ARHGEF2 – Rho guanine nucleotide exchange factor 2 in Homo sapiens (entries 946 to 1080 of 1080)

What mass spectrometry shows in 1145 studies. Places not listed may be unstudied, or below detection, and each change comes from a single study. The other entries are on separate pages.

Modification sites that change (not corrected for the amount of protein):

• S151 phosphorylation (Q92974): human foreskin fibroblast HFF-1 cells | monkeypox virus infection (12 h) vs mock | 2.5x lower (n=5)
• S151 phosphorylation (Q92974): human foreskin fibroblast HFF-1 cells | monkeypox virus infection (24 h) vs mock | 2.8x lower (n=5)
• S151 phosphorylation (Q92974): human HMEC-1 microvascular endothelial cells | calcium ionophore-derived EVs (30 min) vs PBS | 1.8x lower (n=3)
• S151 phosphorylation (Q92974): human Jurkat T cells | activation for 15 min vs unstimulated | 1.6x lower (n=3)
• S151 phosphorylation (Q92974): human Jurkat T cells | activation for 6 h vs unstimulated | 2.5x lower (n=3)
• S151 phosphorylation (Q92974): human RPE1 epithelial cells | DYRK1B-SFB overexpression (doxycycline, 36 h) vs DYRK1B control line | 1.5x higher (n=2)
• S163 phosphorylation (Q92974): human 59M ovarian cancer cells | CT45 siRNA vs control siRNA, carboplatin | 1.7x lower (n=4)
• S163 phosphorylation (Q92974): human cardiac myocytes (HCM) in culture | 10% serum (10 min) vs untreated | 1.9x lower (n=4)
• S163 phosphorylation (Q92974): human HMEC-1 microvascular endothelial cells | calcium ionophore-derived EVs (30 min) vs PBS | 1.8x lower (n=3)
• S163 phosphorylation (Q92974): human retinal pigment epithelial cells | okadaic acid vs untreated | 1.6x higher (n=3)
• S163 phosphorylation (Q92974): human SW-480 colorectal adenocarcinoma cells | LB-100 (4 µM, 12 h) vs untreated | 2.4x higher (n=4)
• S172 phosphorylation (Q92974): human BL-2 Burkitt lymphoma cells | 30 min anti-IgM stimulation vs unstimulated, both with DMSO solvent | 1.6x higher (n=2)
• S172 phosphorylation (Q92974): human ML-1 cells | 10% serum (10 min) vs untreated | 2.4x higher (n=4)
• S174 phosphorylation (Q92974): washed blood platelets from healthy adult volunteers | CRP-XL (10 µg/ml, 5 min) vs resting | 1.6x lower (n=5)
• S174 phosphorylation (Q92974): human H1975 lung adenocarcinoma cells | osimertinib-resistant AZR4 vs sensitive parental, both treated with 50 nM osimertinib for 1 h | 1.6x higher (n=3)
• S174 phosphorylation (Q92974): human NCI-H358 lung cancer cells | MRTX1257 (72 h) vs DMSO | 1.5x lower (n=4)
• S174 phosphorylation (Q92974): human foreskin fibroblast HFF-1 cells | monkeypox virus infection (12 h) vs mock | 3.2x lower (n=5)
• S174 phosphorylation (Q92974): human foreskin fibroblast HFF-1 cells | monkeypox virus infection (24 h) vs mock | 2.3x lower (n=5)
• S174 phosphorylation (Q92974): human Jurkat T cells | activation for 15 min vs unstimulated | 2.2x higher (n=3)
• S174 phosphorylation (Q92974): human Jurkat T cells | activation for 6 h vs unstimulated | 3.1x higher (n=3)
• S174 phosphorylation (Q92974): human Jurkat T cells | activation for 18 h vs unstimulated | 2.8x higher (n=3)
• S174 phosphorylation (Q92974): differentiated human SGBS adipocytes at day 12 | 2 µM rosiglitazone vs solvent control | 3.2x higher (n=4)
• S174 phosphorylation (Q92974): differentiated human SGBS adipocytes at day 12 vs human SGBS preadipocytes | differentiated adipocytes (solvent) vs preadipocytes | 36x lower (n=4)
• S174 phosphorylation (Q92974): human skin-derived mast cells cultured from skin | SCF (8 min) vs untreated | 1.7x lower (n=3)
• S174 phosphorylation (Q92974): human skin-derived mast cells cultured from foreskin tissue | SCF (8 min) vs untreated | 1.7x lower (n=3)
• S174 phosphorylation (Q92974): human SW-480 colorectal adenocarcinoma cells | LB-100 (4 µM, 12 h) vs untreated | 2.2x higher (n=4)
• S174 and/or S177 phosphorylation (Q92974): human retinal pigment epithelial cells | USP7 inhibitor (2 h) vs untreated | 1.3x higher (n=3)
• S174 and/or S177 phosphorylation (Q92974): human retinal pigment epithelial cells | USP7 inhibitor (4 h) vs untreated | 1.8x higher (n=2)
• S174 and/or S177 phosphorylation (Q92974): human retinal pigment epithelial cells | okadaic acid vs untreated | 1.8x higher (n=3)
• S177 phosphorylation (Q92974): human foreskin fibroblast HFF-1 cells | monkeypox virus infection (24 h) vs mock | quantified only in mock 24 h (n=5)
• S177 phosphorylation (Q92974): differentiated human SGBS adipocytes at day 12 | 2 µM rosiglitazone vs solvent control | 2.3x higher (n=4)
• S177 phosphorylation (Q92974): human skin-derived mast cells cultured from skin | SCF (8 min) vs untreated | 2.3x lower (n=3)
• S177 phosphorylation (Q92974): human skin-derived mast cells cultured from skin | SCF (30 min) vs untreated | 1.8x lower (n=3)
• S177 phosphorylation (Q92974): human skin-derived mast cells cultured from foreskin tissue | SCF (8 min) vs untreated | 2.3x lower (n=3)
• S177 phosphorylation (Q92974): human skin-derived mast cells cultured from foreskin tissue | SCF (30 min) vs untreated | 1.8x lower (n=3)
• S177 phosphorylation (Q92974): human pluripotent stem cells differentiating into cerebral organoids | 8 days vs 0 min of differentiation | 1.4x lower (n=4)
• S643 phosphorylation (Q92974): human PANC-1 pancreatic carcinoma cells | vvDD-IL2 vaccinia virus infection vs mock | 2.1x higher (n=4)
• S643 phosphorylation (Q92974): human RPE1 epithelial cells | DYRK1B-SFB overexpression (doxycycline, 36 h) vs DYRK1B control line | 1.3x higher (n=2)
• S645 phosphorylation (Q92974): human 5637 bladder cancer cells | hypoxia and glucose deprivation vs normoxia and glucose-replete | 2.3x higher (n=3)
• S645 phosphorylation (Q92974): human 59M ovarian cancer cells | CT45 siRNA vs control siRNA, untreated | 2.1x higher (n=4)
• S645 phosphorylation (Q92974): human BL-2 Burkitt lymphoma cells | 30 min anti-IgM stimulation vs unstimulated, both with DMSO solvent | 1.8x higher (n=2)
• S645 phosphorylation (Q92974): human NCI-H358 lung cancer cells | MRTX1257 (24 h) vs DMSO | 1.8x lower (n=4)
• S645 phosphorylation (Q92974): human NCI-H358 lung cancer cells | MRTX1257 (72 h) vs DMSO | 3.3x lower (n=4)
• S645 phosphorylation (Q92974): human HCT116 cells | Salmonella infection (30 min) vs uninfected | 2.2x higher (n=3)
• S645 phosphorylation (Q92974): human HCT116 cells | Salmonella infection (2 h) vs uninfected | 2x higher (n=3)
• S645 phosphorylation (Q92974): human foreskin fibroblast HFF-1 cells | monkeypox virus infection (24 h) vs mock | 1.6x higher (n=5)
• S645 phosphorylation (Q92974): human Jurkat T cells | activation for 15 min vs unstimulated | 1.6x higher (n=3)
• S645 phosphorylation (Q92974): human MCF7 breast cancer cells | tamoxifen-resistant (TAMR) vs parental, both serum-starved and unstimulated | 13x higher (n=3)
• S645 phosphorylation (Q92974): primary human monocyte-derived macrophages differentiated in vitro from blood CD14+ monocytes | M2a (M-CSF, then IL-4 and IL-13) vs M1 (GM-CSF, then LPS and IFN-γ) | 3.1x lower (n=4)
• S645 phosphorylation (Q92974): human retinal pigment epithelial cells | USP7 inhibitor (2 h) vs untreated | 1.7x higher (n=3)
• S645 phosphorylation (Q92974): human retinal pigment epithelial cells | USP7 inhibitor (4 h) vs untreated | 1.7x higher (n=2)
• S645 phosphorylation (Q92974): human retinal pigment epithelial cells | okadaic acid vs untreated | 1.7x higher (n=3)
• S645 phosphorylation (Q92974): differentiated human SGBS adipocytes at day 12 vs human SGBS preadipocytes | differentiated adipocytes (solvent) vs preadipocytes | 4.5x lower (n=4)
• S645 phosphorylation (Q92974): human skin-derived mast cells cultured from skin | SCF (30 min) vs untreated | 2x higher (n=3)
• S645 phosphorylation (Q92974): human skin-derived mast cells cultured from foreskin tissue | SCF (30 min) vs untreated | 2x higher (n=3)
• S645 phosphorylation (Q92974): human pluripotent stem cells differentiating into cerebral organoids | 4 days vs 0 min of differentiation | 1.7x higher (n=4)
• S645 phosphorylation (Q92974): human SW-480 colorectal adenocarcinoma cells | LB-100 (4 µM, 12 h) vs untreated | 2.5x higher (n=4)
• S645 phosphorylation (Q92974): CMAS knockout THP-1 macrophages stimulated with LPS | lipid-tethered Siglec-9 glycopolypeptide vs vehicle, both with LPS for 5 min | 2.2x higher (n=3)
• S648 phosphorylation (Q92974): human MM.1S multiple myeloma cells | 18 nM carfilzomib (24 h) vs DMSO | 10x higher (n=3)
• S648 phosphorylation (Q92974): human retinal pigment epithelial cells | USP7 inhibitor (4 h) vs untreated | 1.4x higher (n=2)
• S696 phosphorylation (Q92974): human NCI-H358 lung cancer cells | MRTX1257 (24 h) vs DMSO | 1.4x lower (n=4)
• S696 phosphorylation (Q92974): human NCI-H358 lung cancer cells | MRTX1257 (72 h) vs DMSO | 1.9x lower (n=4)
• S696 phosphorylation (Q92974): human foreskin fibroblast HFF-1 cells | monkeypox virus infection (24 h) vs mock | 2.2x higher (n=5)
• S696 phosphorylation (Q92974): human SW-480 colorectal adenocarcinoma cells | LB-100 (4 µM, 12 h) vs untreated | quantified only in LB-100 (n=4)
• S719 phosphorylation (Q92974): human retinal pigment epithelial cells | okadaic acid vs untreated | 1.4x higher (n=3)
• S782 phosphorylation (Q92974): human NCI-H358 lung cancer cells | MRTX1257 (72 h) vs DMSO | 2.1x lower (n=4)
• S782 phosphorylation (Q92974): human MDA-MB-231 breast cancer cells | 500 nM HSND80 (24 h) vs DMSO | 2.3x higher (n=4)
• S782 phosphorylation (Q92974): human OVCAR-8 ovarian cancer cells | brigatinib (2.5 µM, 24 h) vs untreated | 1.8x lower (n=3)
• S834 phosphorylation (Q92974): human BL-2 Burkitt lymphoma cells | 30 min anti-IgM stimulation vs unstimulated, both with DMSO solvent | 1.6x higher (n=2)
• S886 phosphorylation (Q92974): human BL-2 Burkitt lymphoma cells | rapamycin vs DMSO, both with anti-IgM | 1.5x higher (n=2)
• S886 phosphorylation (Q92974): washed blood platelets from healthy adult volunteers | CRP-XL (10 µg/ml, 5 min) vs resting | 2.1x higher (n=5)
• S886 phosphorylation (Q92974): human hepatocellular carcinoma cells, phosphopeptide-enriched | glucagon vs vehicle | 3.9x higher (n=4)
• S886 phosphorylation (Q92974): human foreskin fibroblast HFF-1 cells | monkeypox virus infection (12 h) vs mock | 2.7x higher (n=5)
• S886 phosphorylation (Q92974): human MCF7 breast cancer cells | tamoxifen-resistant (TAMR) vs parental, both serum-starved and unstimulated | 3.4x higher (n=3)
• S886 phosphorylation (Q92974): human OVCAR5 ovarian cancer cells | cisplatin for 24 h vs untreated, V5 control cells | 3.1x lower (n=4)
• S886 phosphorylation (Q92974): human OVCAR5 ovarian cancer cells | cisplatin for 24 h vs untreated, V5-CT45 cells | 2.2x lower (n=4)
• S886 phosphorylation (Q92974): differentiated human SGBS adipocytes at day 12 | 2 µM rosiglitazone vs solvent control | 4.2x higher (n=4)
• S886 phosphorylation (Q92974): differentiated human SGBS adipocytes at day 12 vs human SGBS preadipocytes | differentiated adipocytes (solvent) vs preadipocytes | 3.2x lower (n=4)
• S886 phosphorylation (Q92974): human pluripotent stem cells differentiating into cerebral organoids | 4 days vs 0 min of differentiation | 1.5x higher (n=4)
• S886 phosphorylation (Q92974): human U251 glioblastoma cells | 10 µM L41 (72 h) vs untreated | 2.6x lower (n=4)
• S932 phosphorylation (Q92974): human NCI-H358 lung cancer cells | MRTX1257 (24 h) vs DMSO | 1.9x lower (n=4)
• S932 phosphorylation (Q92974): human NCI-H358 lung cancer cells | MRTX1257 (72 h) vs DMSO | 1.5x lower (n=4)
• S932 phosphorylation (Q92974): human MIA PaCa-2 pancreatic cancer cells | MRTX1257 (24 h) vs DMSO | 1.5x lower (n=4)
• S932 phosphorylation (Q92974): primary human monocyte-derived macrophages differentiated in vitro from blood CD14+ monocytes | M2a (M-CSF, then IL-4 and IL-13) vs M1 (GM-CSF, then LPS and IFN-γ) | 3.2x lower (n=4)
• S932 phosphorylation (Q92974): human OVCAR5 ovarian cancer cells | cisplatin for 24 h vs untreated, V5 control cells | 2.3x lower (n=4)
• S932 phosphorylation (Q92974): human OVCAR5 ovarian cancer cells | cisplatin for 24 h vs untreated, V5-CT45 cells | 1.7x lower (n=4)
• S932 phosphorylation (Q92974): differentiated human SGBS adipocytes at day 12 vs human SGBS preadipocytes | differentiated adipocytes (solvent) vs preadipocytes | 3.9x lower (n=4)
• S932 phosphorylation (Q92974): human SW-480 colorectal adenocarcinoma cells | LB-100 (4 µM, 12 h) vs untreated | 1.5x higher (n=4)
• S932 phosphorylation (Q92974): CMAS knockout THP-1 macrophages stimulated with LPS | lipid-tethered Siglec-9 glycopolypeptide vs vehicle, both with LPS for 5 min | 2.1x higher (n=3)
• S941 phosphorylation (Q92974): human BL-2 Burkitt lymphoma cells | 30 min anti-IgM stimulation vs unstimulated, both with DMSO solvent | 1.9x lower (n=2)
• S941 phosphorylation (Q92974): human Jurkat T cells | activation for 18 h vs unstimulated | 3.3x lower (n=3)
• S941 phosphorylation (Q92974): differentiated human SGBS adipocytes at day 12 | 2 µM rosiglitazone vs solvent control | 2.4x higher (n=4)
• S941 phosphorylation (Q92974): human SU-DHL-4 cells | additional 10% serum (10 min) vs untreated | 21x higher (n=4)
• S941 phosphorylation (Q92974): orthotopic xenograft tumours of human HPAF-II pancreatic cancer cells in NSG mice | ETC-159 (56 h) vs vehicle | 1.9x higher (n=5)
• S947 phosphorylation (Q92974): differentiated human SGBS adipocytes at day 12 | 2 µM rosiglitazone vs solvent control | 2.8x higher (n=4)
• S952 phosphorylation (Q92974): differentiated human SGBS adipocytes at day 12 | 2 µM rosiglitazone vs solvent control | 3.2x higher (n=4)
• S953 phosphorylation (Q92974): differentiated human SGBS adipocytes at day 12 | 2 µM rosiglitazone vs solvent control | 2.4x higher (n=4)
• S956 phosphorylation (Q92974): washed blood platelets from healthy adult volunteers | CRP-XL (10 µg/ml, 5 min) vs resting | 1.3x higher (n=5)
• S956 phosphorylation (Q92974): human ML-1 cells | 10% serum (10 min) vs untreated | 1.9x lower (n=4)
• S956 phosphorylation (Q92974): differentiated human SGBS adipocytes at day 12 | 2 µM rosiglitazone vs solvent control | 3.2x higher (n=4)
• S956 phosphorylation (Q92974): human skin-derived mast cells cultured from skin | SCF (8 min) vs untreated | 8x higher (n=3)
• S956 phosphorylation (Q92974): human skin-derived mast cells cultured from skin | SCF (30 min) vs untreated | 6.5x higher (n=3)
• S956 phosphorylation (Q92974): human skin-derived mast cells cultured from foreskin tissue | SCF (8 min) vs untreated | 8x higher (n=3)
• S956 phosphorylation (Q92974): human skin-derived mast cells cultured from foreskin tissue | SCF (30 min) vs untreated | 6.5x higher (n=3)
• S956 phosphorylation (Q92974): orthotopic xenograft tumours of human HPAF-II pancreatic cancer cells in NSG mice | ETC-159 (56 h) vs vehicle | 2.2x higher (n=5)
• S956 and/or S960 phosphorylation (Q92974): human OVCAR5 ovarian cancer cells | cisplatin for 24 h vs untreated, V5-CT45 cells | 4x higher (n=4)
• S960 phosphorylation (Q92974): washed blood platelets from healthy adult volunteers | CRP-XL (10 µg/ml, 5 min) vs resting | 2.6x lower (n=5)
• S960 phosphorylation (Q92974): human BT-474 cells | 10% serum (10 min) vs untreated | 4.7x higher (n=4)
• S960 phosphorylation (Q92974): human HaCaT cells | 10% serum (10 min) vs untreated | 5.5x higher (n=4)
• S960 phosphorylation (Q92974): human HMEC-1 microvascular endothelial cells | calcium ionophore-derived EVs (30 min) vs PBS | 1.5x higher (n=3)
• S960 phosphorylation (Q92974): differentiated human SGBS adipocytes at day 12 | 2 µM rosiglitazone vs solvent control | 2.7x higher (n=4)
• S960 phosphorylation (Q92974): human skin-derived mast cells cultured from skin | SCF (8 min) vs untreated | 6.4x higher (n=3)
• S960 phosphorylation (Q92974): human skin-derived mast cells cultured from skin | SCF (30 min) vs untreated | 5.9x higher (n=3)
• S960 phosphorylation (Q92974): human skin-derived mast cells cultured from foreskin tissue | SCF (8 min) vs untreated | 6.4x higher (n=3)
• S960 phosphorylation (Q92974): human skin-derived mast cells cultured from foreskin tissue | SCF (30 min) vs untreated | 5.9x higher (n=3)
• T175 phosphorylation (Q92974): washed blood platelets from healthy adult volunteers | CRP-XL (10 µg/ml, 5 min) vs resting | 2.6x lower (n=5)
• T175 phosphorylation (Q92974): human DLD-1 cells | 10% serum (10 min) vs untreated | 110x higher (n=4)
• T175 phosphorylation (Q92974): human NCI-H358 lung cancer cells | MRTX1257 (72 h) vs DMSO | 1.9x lower (n=4)
• T679 phosphorylation (Q92974): human BL-2 Burkitt lymphoma cells | 30 min anti-IgM stimulation vs unstimulated, both with DMSO solvent | 2.1x higher (n=2)
• T679 phosphorylation (Q92974): washed blood platelets from healthy adult volunteers | CRP-XL (10 µg/ml, 5 min) vs resting | 1.8x higher (n=5)
• T679 phosphorylation (Q92974): human BT-474 cells | 10% serum (10 min) vs untreated | 4x higher (n=4)
• T679 phosphorylation (Q92974): human cardiac myocytes (HCM) in culture | 10% serum (10 min) vs untreated | 3.9x higher (n=4)
• T679 phosphorylation (Q92974): human DLD-1 cells | 10% serum (10 min) vs untreated | 2.9x higher (n=4)
• T679 phosphorylation (Q92974): human HaCaT cells | 10% serum (10 min) vs untreated | 3.3x higher (n=4)
• T679 phosphorylation (Q92974): human skin-derived mast cells cultured from skin | SCF (8 min) vs untreated | quantified only in SCF 8 min (n=3)
• T679 phosphorylation (Q92974): human skin-derived mast cells cultured from skin | SCF (30 min) vs untreated | quantified only in SCF 30 min (n=3)
• T679 phosphorylation (Q92974): human skin-derived mast cells cultured from foreskin tissue | SCF (8 min) vs untreated | quantified only in SCF 8 min (n=3)
• T679 phosphorylation (Q92974): human skin-derived mast cells cultured from foreskin tissue | SCF (30 min) vs untreated | quantified only in SCF 30 min (n=3)
• T679 phosphorylation (Q92974): human WM239a melanoma cells stably expressing BRAF V600E | trametinib (1 µM, 2 h) vs DMSO | 9.4x lower (n=4)
• T679 phosphorylation (Q92974): human WM239a melanoma cells stably transfected with empty vector | 100 nM trametinib (2 h) vs DMSO | 4.8x lower (n=4)
• T695 phosphorylation (Q92974): human BL-2 Burkitt lymphoma cells | 30 min anti-IgM stimulation vs unstimulated, both with DMSO solvent | 1.6x higher (n=2)
• T945 phosphorylation (Q92974): differentiated human SGBS adipocytes at day 12 | 2 µM rosiglitazone vs solvent control | 2.4x higher (n=4)
• T945 and/or S947 phosphorylation (Q92974): human U251 glioblastoma cells | 10 µM ALGERNON (72 h) vs untreated | 1.6x lower (n=4)
• Y241 tyrosine phosphorylation (Q92974): human TMD8 B-cell lymphoma cells | CSK inhibitor (15 min) vs DMSO | 2.5x lower (n=3)
• Y894 phosphorylation (Q92974): human DLD-1 cells | 10% serum (10 min) vs untreated | 3.1x lower (n=4)